Title: Homo sapiens Securin (PTTG1)

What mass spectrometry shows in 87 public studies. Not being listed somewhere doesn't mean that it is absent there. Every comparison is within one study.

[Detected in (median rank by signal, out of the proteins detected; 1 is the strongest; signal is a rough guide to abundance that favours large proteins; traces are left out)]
osteosarcoma cells — rank 2500 of 7100 (1 study)
H460 cells — rank 2700 of 6500 (1 study)
T-REx-293 cells — rank 3300 of 8900 (1 study)
giant cell tumor of bone cells — rank 3100 of 7000 (1 study)
MD55A3 cells — rank 3300 of 7700 (1 study)
BE(2)-C cells — rank 2200 of 3500 (1 study)
SUM159PT cells — rank 3200 of 7200 (1 study)
HAP1 cells — rank 3500 of 7200 (3 studies, 3200 to 4900)
MEG-01 cells — rank 3600 of 7400 (1 study)
ChiPS4 cells — rank 2700 of 3900 (1 study)
SEM cells — rank 4000 of 8100 (1 study)
K562 cells — rank 3900 of 7600 (6 studies, 1000 to 5400)
HUVEC-CS cells — rank 3400 of 5900 (1 study)
EGI-1 cells — rank 3400 of 5800 (1 study)
lymphoma cell lines — rank 4500 of 9100 (1 study)
1321N1 cells — rank 5000 of 11000 (1 study)
MDA-MB-231 cells — rank 4300 of 7500 (4 studies, 3200 to 4900)
colon cancer cells — rank 3900 of 6100 (1 study)
Huh7 cells — rank 5000 of 9800 (3 studies, 4300 to 5900)
breast — rank 3900 of 5900 (1 study)
trophectoderm-like cells — rank 4700 of 8600 (1 study)
PANC-1 cells — rank 4600 of 8200 (2 studies, 4300 to 5000)
HEK293T cells — rank 4400 of 7400 (6 studies, 1500 to 6600)
RKO cells — rank 4400 of 7300 (1 study)
embryonic stem cells — rank 4800 of 8400 (2 studies, 3800 to 5700)
bone marrow mesenchymal stem cells — rank 4400 of 7100 (1 study)
osteoblasts — rank 4400 of 7100 (1 study)
U2OS cells — rank 4600 of 7400 (1 study)
HEK293 cells — rank 4900 of 8100 (6 studies, 1300 to 6800)
NALM-6 cells — rank 4900 of 8100 (1 study)
MelJuSo cells — rank 4500 of 6700 (1 study)
SH-SY5Y cells — rank 5500 of 9400 (1 study)
HCT116 cells — rank 5300 of 8300 (5 studies, 4900 to 6400)
NCI-H660 cells — rank 5700 of 9500 (1 study)
MEL202 R625G-DEG cells — rank 5400 of 7900 (1 study)
SK-MEL-28 cells — rank 6400 of 11000 (1 study)
SNU-C5 cells (Homo sapiens with Escherichia coli) — rank 6300 of 9100 (1 study)
iPSC-derived cardiomyocytes — rank 6900 of 11000 (1 study)
MDA-MB-468 cells — rank 7300 of 11000 (1 study)

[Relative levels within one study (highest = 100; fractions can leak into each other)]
haematopoietic and lymphoid cancer cell lines 100, urinary tract cancer cells 33, skin cancer cell lines 31, bone cancer cell lines 30, down to pleura cancer cell lines 13
SUM149PT cells 100, MDA-MB-157 cells 64, T47D cells 53, BT-20 cells 51, down to HCC1419 cells 30
SH-4 cells 100, SK-MEL-1 cells 54, SK-MEL-3 cells 44, RPMI-7951 cells 9, down to G-361 cells 4

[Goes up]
EBV infection (2 days) vs uninfected — primary B cells isolated from human peripheral blood and cultured — 1.7x (n=3)
EBV infection (4 days) vs uninfected — primary B cells isolated from human peripheral blood and cultured — 23x (n=3)
EBV infection (7 days) vs uninfected — primary B cells isolated from human peripheral blood and cultured — 17x (n=3)
EBV infection (14 days) vs uninfected — primary B cells isolated from human peripheral blood and cultured — 13x (n=3)
EBV infection (28 days) vs uninfected — primary B cells isolated from human peripheral blood and cultured — 18x (n=3)
late basophilic stage vs proerythroblast/early basophilic stage — FACS-sorted erythroid cells from in vitro differentiation of human CD34+ hematopoietic stem and progenitor cells — 1.5x (n=4)
BRG1 knockout after 8 months vs early time point — human HCT116 colorectal cancer cells — 1.5x (n=2)
chronic heat stress 39 °C for 1 day vs 37 °C, wild type — human HEK293T cells — 1.6x (n=3)
MG132 vs DMSO in complete medium — human HEK293T cells — 2.2x (n=4)
MLN4924 vs DMSO in complete medium — human HEK293T cells — 1.8x (n=4)
MG132 vs DMSO in cysteine-free medium — human HEK293T cells — 2.6x (n=4)
10 µM DUBTAC A1 (48 h) vs DMSO — human Huh7 cells — 1.6x (n=3)
8 uM Bortezomib (4 h) vs untreated, proliferative cells — human IMR90 lung fibroblasts — 3.4x (n=4)
8 uM Bortezomib (4 h) vs untreated, senescent cells — human IMR90 lung fibroblasts — 3.7x (n=4)
iPSC 201B7 vs parental dermal fibroblasts — human induced pluripotent stem cells 201B7 vs human dermal fibroblasts HDF1388 in culture — quantified only in iPSC (n=3)
talazoparib (50 nM, 48 h) vs DMSO — human MEL202 uveal melanoma cells with SF3B1 R625G mutation — 1.3x (n=3)
temozolomide for 3 days vs untreated — human U251 glioblastoma cells under continuous temozolomide treatment — 2.1x (n=5)
temozolomide for 6 days vs untreated — human U251 glioblastoma cells under continuous temozolomide treatment — 3.3x (n=5)
temozolomide for 10 days vs untreated — human U251 glioblastoma cells under continuous temozolomide treatment — 1.8x (n=5)

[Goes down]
gefitinib (48 h) vs untreated, both with control siRNA — human A431 epidermoid carcinoma cells — 1.8x (n=3)
A. baumannii outer membrane vesicles (100 μg/ml, 3 h) vs PBS — human A549 lung epithelial cells — 3x (n=5)
orthochromatic stage vs polychromatophilic stage — FACS-sorted erythroid cells from in vitro differentiation of human CD34+ hematopoietic stem and progenitor cells — quantified only in Poly (n=4)
gefitinib-resistant HCC827/GR vs parental HCC827 — human HCC827 lung adenocarcinoma cells — quantified only in HCC827 parental (n=3)
auxin-induced UPF1 depletion (15 h) vs DMSO — human HCT116 cells with auxin-inducible degron-tagged UPF1 — 1.6x (n=5)
auxin-induced UPF1 depletion (18 h) vs DMSO — human HCT116 cells with auxin-inducible degron-tagged UPF1 — 1.9x (n=5)
auxin-induced UPF1 depletion (24 h) vs DMSO — human HCT116 cells with auxin-inducible degron-tagged UPF1 — 1.9x (n=4)
chronic heat stress 39 °C for 4 days vs 37 °C, wild type — human HEK293T cells — 1.9x (n=3)
chronic heat stress 39 °C for 4 days vs 37 °C, Hsp90α knockout — human HEK293T cells — 1.7x (n=3)
chronic heat stress 39 °C for 4 days vs 37 °C, Hsp90β knockout — human HEK293T cells — 2x (n=3)
cysteine-free vs cysteine-containing medium, non-targeting siRNA — human HEK293T cells — 1.8x (n=3)
PHD2 and GSTP1 double knockout vs control — human HT29 colorectal cancer cells — 3.1x (n=3)
10 mM FAC with copper vs untreated — human Huh7 hepatoma cells — 2x (n=4)
10 mM FAC with copper vs 10 mM FAC alone — human Huh7 hepatoma cells — 1.6x (n=4)
serum starvation (0.01% FBS, 1 day) vs complete medium — proliferative early-passage human IMR90 lung fibroblasts — quantified only in untreated (n=3)
replicative senescence vs proliferative cells — human IMR90 lung fibroblasts — 2x (n=4)
replicative senescence vs proliferative — human IMR90 lung fibroblasts — 1.7x (n=4)
replicative senescence vs proliferative, both treated with 8 uM Bortezomib for 4 h — human IMR90 lung fibroblasts — 1.6x (n=4)
Ngn2-induced neurons (18 days) vs hiPSCs — human hiPSC-derived Ngn2-induced neurons vs human hiPSCs — 21x (n=2)
day 4 of differentiation vs day 0 iPSCs — human Ff-I01 iPSCs differentiated into hepatocyte-like cells in 2D culture — 7.1x (n=2)
day 7 of differentiation vs day 0 iPSCs — human Ff-I01 iPSCs differentiated into hepatocyte-like cells in 2D culture — 7.4x (n=3)
day 9 of differentiation vs day 0 iPSCs — human Ff-I01 iPSCs differentiated into hepatocyte-like cells in 2D culture — 6.5x (n=3)
day 11 of differentiation vs day 0 iPSCs — human Ff-I01 iPSCs differentiated into hepatocyte-like cells in 2D culture — 11x (n=3); this study has 3 more such comparisons
10 nM R1881 vs ethanol vehicle — human LNCaP cells grown in charcoal-stripped serum medium — 1.7x (n=3)
compound T (48 h) vs DMSO — human LNCaP cells — quantified only in LNCaP DMSO (n=3)
CD44 siRNA knockdown vs control — human MDA-MB-231 breast cancer cells — 1.5x (n=3)
palbociclib (7 days) vs DMSO, in serum-containing medium — human MDA-MB-231 breast cancer cells — 5.2x (n=2)
palbociclib (7 days) vs DMSO, serum-free medium for the last 24 h — human MDA-MB-231 breast cancer cells — 3.4x (n=3)
WEHI-092 (6 h) vs DMSO — human MDA-MB-231 breast cancer cells — 1.8x (n=5)
JPH203 vs untreated — human MIA PaCa-2 pancreatic cancer cells — 2x (n=3)
palbociclib (24 h) vs DMSO — human MM.1S multiple myeloma cells — 3.5x (n=2)
YKL-06-102 (24 h) vs DMSO — human MM.1S multiple myeloma cells — 2.6x (n=2)
E14 (1 µM, 18 h) vs DMSO — human MM.1S multiple myeloma cells — 3.3x (n=4)
IFN-γ (48 h) vs no IFN-γ, both with PTP4A1 siRNA — human NCI-H1944 lung adenocarcinoma cells — 1.5x (n=3)
compound T (48 h) vs DMSO — human NCI-H660 cells — 2.1x (n=3)
DOT1L inhibitor plus EZH2 inhibitor vs DMSO — human OCI-Ly18 diffuse large B cell lymphoma cells — 1.5x (n=4)
PRLX-93936 (500 nM, 10 h) vs DMSO — human PANC-1 pancreatic cancer cells — 1.5x (n=3)
RMC-7977 (24 h) vs DMSO — human PANC-1 pancreatic cancer cells — 1.8x (n=3)
RMC-7977 (168 h) vs DMSO — human PANC-1 pancreatic cancer cells — 2.6x (n=3)
10-fold excess cysteine vs complete medium (24 h) — human SKBR3 cells — 2.7x (n=3)
SW620 vs SW480 cells — human SW620 colorectal adenocarcinoma cells vs human SW480 colorectal adenocarcinoma cells — 1.5x (n=3)
Pladienolide B (1.5 nM, 48 h) vs untreated — human SW620 colorectal adenocarcinoma cells — 1.4x (n=3)

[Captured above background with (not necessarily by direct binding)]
PHB2-BirA*-Flag pull-down vs BirA*-Flag alone — streptavidin pull-downs from human cultured cells expressing BirA*-Flag fusions — 3x (n=3)

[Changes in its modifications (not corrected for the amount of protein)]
K91 acetylation (O95997): KANSL2 knockout vs wild type — human JJN3 multiple myeloma cells — 1.8x lower (n=4)
S165 phosphorylation (O95997): cisplatin for 24 h vs untreated, V5 control cells — human OVCAR5 ovarian cancer cells — 3.2x lower (n=4)
S165 phosphorylation (O95997): cisplatin for 24 h vs untreated, V5-CT45 cells — human OVCAR5 ovarian cancer cells — 2.6x lower (n=4)
S165 phosphorylation (O95997): vvDD-IL2 vaccinia virus infection vs mock — human PANC-1 pancreatic carcinoma cells — 1.8x lower (n=4)
S165 phosphorylation (O95997): copanlisib (24 h) vs vehicle control (24 h) — human pancreatic ductal adenocarcinoma cells — 2.6x lower (n=3)
S165 phosphorylation (O95997): copanlisib plus subasumstat (24 h) vs vehicle control (24 h) — human pancreatic ductal adenocarcinoma cells — 2.4x lower (n=3)
S165 phosphorylation (O95997): 4 days vs 0 min of differentiation — human pluripotent stem cells differentiating into cerebral organoids — 1.4x lower (n=4)
S165 phosphorylation (O95997): 8 days vs 0 min of differentiation — human pluripotent stem cells differentiating into cerebral organoids — 1.4x lower (n=4)
S31 phosphorylation (O95997): 30 min anti-IgM stimulation vs unstimulated, both with DMSO solvent — human BL-2 Burkitt lymphoma cells — 1.6x higher (n=2)
Y111 phosphotyrosine (O95997): pirtobrutinib vs DMSO in wild-type BTK cells — human TMD8 lymphoma cells expressing BTK — 1.7x higher (n=2)
Y111 phosphotyrosine (O95997): pirtobrutinib vs DMSO in BTK L528W cells — human TMD8 lymphoma cells expressing BTK — 1.3x higher (n=3)
Y6 phosphorylation (O95997): 30 min anti-IgM stimulation vs unstimulated, both with DMSO solvent — human BL-2 Burkitt lymphoma cells — 1.5x higher (n=2)